Title: BET1 homolog (BET1), Homo sapiens (entries 1 to 202 of 405)

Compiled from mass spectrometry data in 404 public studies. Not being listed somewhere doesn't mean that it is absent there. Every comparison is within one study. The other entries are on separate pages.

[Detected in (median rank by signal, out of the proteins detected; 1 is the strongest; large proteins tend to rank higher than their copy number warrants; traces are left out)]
bone marrow plasma cells	#690 of 3900 (1 study)
germinal vesicle oocytes	#1000 of 6000 (1 study)
2-cell embryo	#1100 of 6100 (1 study)
amniotic fluid cells	#780 of 2700 (1 study)
HMC3 cells	#1400 of 8100 (2 studies, 800 to 2000)
AMO-1 cells	#1200 of 5300 (1 study)
jejunal enterocytes	#1300 of 6200 (1 study)
EBC-1 cells	#1200 of 5000 (2 studies, 870 to 1600)
blastocyst	#1400 of 5800 (1 study)
choroid plexus organoids	#1400 of 6300 (1 study)
Kasumi-1 cells	#1000 of 3000 (1 study)
intestine	#880 of 2200 (1 study)
451Lu cells	#1200 of 4000 (1 study)
dermal fibroblasts	#1500 of 5800 (6 studies, 940 to 3000)
microglia	#1800 of 7200 (1 study)
skin organoid epidermis	#1800 of 7100 (1 study)
BT40 cells	#1400 of 4600 (1 study)
jejunal mucosa	#1700 of 6400 (1 study)
NCI-H23 cells	#1700 of 6100 (2 studies, 1300 to 2100)
IMR-90 cells	#1900 of 7500 (1 study)
U-87 MG cells	#2000 of 7900 (2 studies, 1200 to 2800)
myotubes	#1100 of 2500 (1 study)
proximal tubular epithelial cells	#1800 of 6400 (1 study)
prostate cancer organoids	#1900 of 7100 (1 study)
HMEC-1 cells	#1400 of 3300 (1 study)
NCI-H1975 cells	#2200 of 7900 (1 study)
RH36 cells	#1600 of 4300 (1 study)
platelets	#1500 of 3500 (3 studies, 880 to 1900)
pancreas	#1700 of 4500 (2 studies, 1600 to 1700)
BJ fibroblasts	#1300 of 2500 (1 study)
pericytes (Homo sapiens with Severe acute respiratory syndrome coronavirus 2)	#2000 of 6500 (1 study)
HMy2.C1R cells	#2200 of 7700 (1 study)
pericytes (Homo sapiens with Human immunodeficiency virus 1 with Severe acute respiratory syndrome coronavirus 2)	#2100 of 6500 (1 study)
A431 cells	#2000 of 6200 (2 studies, 1300 to 2700)
astrocytes (Homo sapiens with Human immunodeficiency virus 1 with Severe acute respiratory syndrome coronavirus 2)	#1900 of 5600 (1 study)
glioblastoma stem cells	#1300 of 2500 (1 study)
BeWo b30 cells	#1700 of 4000 (1 study)
BEAS-2B cells	#1300 of 2500 (1 study)
astrocytes (Homo sapiens with Severe acute respiratory syndrome coronavirus 2)	#2000 of 5600 (1 study)
iPSC-derived dopaminergic neurons	#2600 of 8800 (1 study)
AsPC-1 cells	#2300 of 6700 (1 study)
neutrophils	#2000 of 5000 (1 study)
Ramos cells	#2300 of 6600 (3 studies, 1900 to 2300)
myospheres	#1400 of 2500 (1 study)
HFE145 cells	#1400 of 2400 (1 study)
HepaRG cells	#1400 of 2400 (1 study)
induced hepatocytes	#2200 of 5900 (1 study)
B-ALL cells	#1300 of 1800 (1 study)
cardiac endothelial cells	#2700 of 8400 (1 study)
hepatic stellate cells	#2400 of 6400 (1 study)
bile duct	#2000 of 4600 (1 study)
RCC4 cells	#2400 of 6300 (1 study)
T-47D cells	#1700 of 3300 (2 studies, 1600 to 1900)
pancreatic cancer cell lines	#1800 of 3500 (1 study)
PNT1A cells	#2300 of 5300 (1 study)
coronary artery endothelial cells	#2000 of 3900 (2 studies, 1800 to 2100)
CuFi-5 cells	#1900 of 3700 (1 study)
A549-ACE2 cells (Homo sapiens with Severe acute respiratory syndrome-related coronavirus)	#2400 of 5700 (1 study)
LGG275 astrocytoma cells	#2300 of 5300 (1 study)
HT-1080 cells	#2200 of 5000 (3 studies, 1400 to 4300)
SW480 cells	#2800 of 7900 (3 studies, 2200 to 4800)
BLM cells	#2800 of 7700 (1 study)
coronary artery smooth muscle cells	#2000 of 3800 (1 study)
blood outgrowth endothelial cells	#3000 of 8300 (1 study)
A549 cells (Homo sapiens with Influenza A virus)	#3100 of 8600 (3 studies, 2100 to 6000)
skeletal muscle myotubes	#1900 of 3300 (1 study)
podocytes	#1600 of 2400 (1 study)
MEG-01 cells	#2900 of 7300 (2 studies, 1100 to 4600)
HEK293T cells (Homo sapiens with Severe acute respiratory syndrome coronavirus 2)	#2400 of 5200 (1 study)
RD cells	#3000 of 7700 (2 studies, 2500 to 3400)
iPSC-derived midbrain dopaminergic neurons	#2800 of 6800 (2 studies, 1800 to 3800)
H4 neuroglioma cells	#2000 of 3500 (1 study)
LX-2 cells	#2900 of 7300 (2 studies, 2700 to 3100)
K562 cells	#2800 of 6600 (10 studies, middle half 2500 to 4100)
liver	#2400 of 5000 (8 studies, middle half 1900 to 3600)
N/TERT-1 keratinocytes	#2900 of 6900 (1 study)
PC-3 cells	#2900 of 6900 (5 studies, 2100 to 3400)
SW1463 cells	#3200 of 8600 (1 study)
induced pluripotent stem cells	#3100 of 7900 (12 studies, middle half 2400 to 4800)
Hs 578T cells	#2700 of 5800 (1 study)
pericytes	#2800 of 6500 (1 study)
AC16 cells	#2800 of 6500 (2 studies, 2200 to 3500)
gastric cancer cell lines	#3000 of 7500 (1 study)
RKO cells	#2700 of 5900 (3 studies, 2600 to 4000)
astrocytes	#2600 of 5600 (1 study)
SK-MEL-147 cells	#3200 of 8000 (1 study)
mature monocyte-derived dendritic cells (Homo sapiens with human herpesvirus 2)	#2200 of 3800 (1 study)
iPSC-derived cardiac cells	#2900 of 6800 (1 study)
CaOV3 cells	#2500 of 5000 (1 study)
MDA-MB-231 cells	#2900 of 6600 (9 studies, middle half 2500 to 4800)
NCI-H2030 cells	#2800 of 6200 (1 study)
SNU-387 cells	#2800 of 6300 (2 studies, 2500 to 3100)
Huh7 cells	#3100 of 7500 (8 studies, middle half 2900 to 4000)
liver endothelial cells	#3300 of 8400 (1 study)
ChiPS4 cells	#2200 of 3900 (1 study)
granulosa cells	#2300 of 4000 (2 studies)
glioma stem cells	#3400 of 8500 (2 studies, 2400 to 4400)
placental villi (Homo sapiens with Zika virus)	#2100 of 3200 (1 study)
internal thoracic artery endothelial cells	#2000 of 3000 (1 study)
A549-ACE2 cells	#2800 of 5700 (1 study)
right atrial appendage	#2300 of 3900 (1 study)
U251 cells	#3000 of 6500 (2 studies, 2600 to 3400)
Huh7 cells (Homo sapiens with Severe acute respiratory syndrome coronavirus 2)	#3200 of 7600 (1 study)
placental villi	#2100 of 3200 (1 study)
meibomian gland carcinoma cells	#2300 of 3800 (1 study)
glioblastoma cells	#3100 of 6700 (2 studies, 2200 to 4000)
pluripotent stem cell-derived neurons	#2400 of 4100 (1 study)
MM.1S cells	#2800 of 5400 (3 studies, 1500 to 4700)
T-REx-293 cells	#3600 of 8900 (1 study)
HepG2 cells	#3400 of 7700 (11 studies, middle half 2900 to 3700)
PSN1 cells	#3600 of 8900 (1 study)
DAOY cells	#3000 of 5900 (2 studies, 2600 to 3300)
neural stem cells	#3600 of 8400 (2 studies, 3000 to 4200)
kidney organoids	#2300 of 3500 (1 study)
aortic endothelial cells	#3600 of 8600 (1 study)
1321N1 cells	#4100 of 11000 (1 study)
HCT-15 cells	#3000 of 5900 (2 studies, 2300 to 3700)
ovarian tumor	#3400 of 7700 (2 studies, 3000 to 3800)
PANC-1 cells	#3300 of 7200 (2 studies, 3100 to 3600)
OCI-AML3 cells	#2500 of 4100 (3 studies, 820 to 4000)
MCF10A cells	#3300 of 7200 (3 studies, 2000 to 5100)
A673 cells	#3200 of 6300 (1 study)
SW620 cells	#3400 of 7200 (2 studies, 3200 to 3500)
iPSC-derived endothelial cells	#3300 of 6700 (1 study)
exocrine pancreas	#3000 of 5800 (2 studies, 2900 to 3200)
MEL202 R625G-DEG cells	#3600 of 7900 (1 study)
AML cells	#3100 of 6000 (1 study)
skin fibroblasts	#2700 of 4500 (5 studies, 1600 to 3500)
cultured cancer cells	#3700 of 8300 (1 study)
monocyte-derived mature dendritic cells (Homo sapiens with Human alphaherpesvirus 2)	#2500 of 3900 (1 study)
skin tumor	#3300 of 6500 (1 study)
monocyte-derived mature dendritic cells (Homo sapiens with Human alphaherpesvirus 1)	#2500 of 3900 (1 study)
pancreatic islets	#3000 of 5200 (2 studies, 2400 to 3500)
placenta barrier model	#3400 of 7000 (1 study)
iPSC-derived myoblasts	#3100 of 5700 (1 study)
cerebral organoids	#3500 of 7200 (2 studies, 3400 to 3600)
bone marrow stromal stem cells	#2500 of 3700 (1 study)
MIA PaCa-2 cells	#3400 of 6900 (4 studies, 2600 to 4400)
iPSC-derived retinal pigment epithelium	#3600 of 7600 (1 study)
ERα-CALUX cells	#2800 of 4700 (1 study)
A375R cells	#3100 of 5600 (1 study)
bone marrow mesenchymal stem cells	#3500 of 7100 (1 study)
liver metastasis	#3500 of 7000 (1 study)
A549 cells	#3600 of 7300 (12 studies, middle half 2600 to 3900)
A549-ACE2 cells (Homo sapiens with Severe acute respiratory syndrome coronavirus 2)	#3100 of 5400 (2 studies, 2600 to 3500)
DKFZ-BT40 cells	#3200 of 5600 (1 study)
acute myeloid leukemia cells	#2800 of 4300 (1 study)
SK-MEL-2 cells	#3400 of 6600 (1 study)
lung endothelial cells	#3900 of 8500 (1 study)
kidney endothelial cells	#3900 of 8500 (1 study)
metastatic pancreatic ductal adenocarcinoma tumor	#3600 of 7000 (1 study)
low-grade serous ovarian carcinoma cell lines	#3200 of 5500 (1 study)
cancer-associated fibroblasts	#3400 of 6400 (1 study)
hepatocytes	#3100 of 5100 (3 studies, 2800 to 3100)
HEK293 cells	#3600 of 7200 (18 studies, middle half 2300 to 4300)
HFF-1 cells (Homo sapiens with Human betaherpesvirus 5)	#3100 of 5100 (1 study)
22Rv1 cells	#3100 of 5100 (4 studies, 1500 to 3700)
liver sinusoidal endothelial cells	#3600 of 6800 (1 study)
pancreatic stroma	#3200 of 5300 (1 study)
HUVEC	#3500 of 6500 (5 studies, 1100 to 4500)
RPE1 cells	#3100 of 5100 (2 studies, 2400 to 3800)
craniopharyngioma	#3200 of 5300 (1 study)
naive pluripotent stem cells	#2900 of 4300 (1 study)
patient-derived tumoroids	#3600 of 6600 (1 study)
DLD-1 cells	#4100 of 8900 (3 studies, 3100 to 4800)
DKFZ-BT66 cells	#3300 of 5700 (1 study)
HFFF-TERT fibroblasts	#3300 of 5700 (1 study)
jejunal enteroids	#3600 of 6700 (1 study)
COR-L24 cells	#4100 of 8500 (1 study)
MCF7 cells	#3200 of 5300 (6 studies, 1800 to 4600)
Caco-2 cells	#3400 of 5800 (2 studies, 1900 to 4800)
dermal lymphatic endothelial cells	#3000 of 4600 (1 study)
293T cells	#3900 of 7600 (1 study)
exocrine pancreas parenchyma	#3400 of 5900 (1 study)
293T cells (Homo sapiens with Severe acute respiratory syndrome coronavirus 2)	#3900 of 7600 (1 study)
bronchial epithelial cells (Homo sapiens with Severe acute respiratory syndrome coronavirus 2)	#3300 of 5400 (1 study)
Huh7 cells (Homo sapiens with SARS coronavirus)	#3600 of 6500 (1 study)
fibroblasts (Homo sapiens with Human betaherpesvirus 5)	#3700 of 6900 (1 study)
HFFF-TERT fibroblasts (Homo sapiens with Vaccinia virus)	#3500 of 5800 (1 study)
intestinal organoid monolayers (Homo sapiens with microbial community)	#3600 of 6300 (1 study)
prostate cancer cells	#4500 of 9600 (1 study)
cancer cell lines	#3800 of 6900 (2 studies, 3700 to 3900)
renal proximal tubular epithelial cells (Homo sapiens with BK polyomavirus)	#4000 of 7500 (1 study)
colorectal cancer organoids	#3600 of 6200 (1 study)
BT-20 cells	#4200 of 8100 (1 study)
osteoblasts	#3900 of 7100 (1 study)
HBEC3-KT cells	#3200 of 4600 (1 study)
endothelial colony forming cells	#4200 of 8300 (1 study)
trophoblast stem cells	#3400 of 5200 (2 studies, 2900 to 3800)
GAMG cells	#3900 of 7000 (2 studies, 3700 to 4100)
EGI-1 cells	#3500 of 5800 (1 study)
dermal microvascular endothelial cells	#3700 of 6500 (1 study)
Huh7 cells (Homo sapiens with MERS coronavirus)	#3900 of 6900 (1 study)
HT-29 cells	#4400 of 9100 (3 studies, 2000 to 5500)
HPAC cells	#3700 of 6100 (1 study)
Jurkat cells	#4000 of 7500 (5 studies, 3400 to 5100)
THP-1 macrophages	#3500 of 5500 (3 studies, 3200 to 3700)
bronchial epithelial cells	#3500 of 5500 (1 study)
KURAMOCHI cells	#3300 of 5100 (1 study)
brain endothelial cells	#4400 of 8500 (1 study)
U2OS cells	#4000 of 7200 (6 studies, 3000 to 5000)
NT2-D1 cells	#3400 of 5000 (1 study)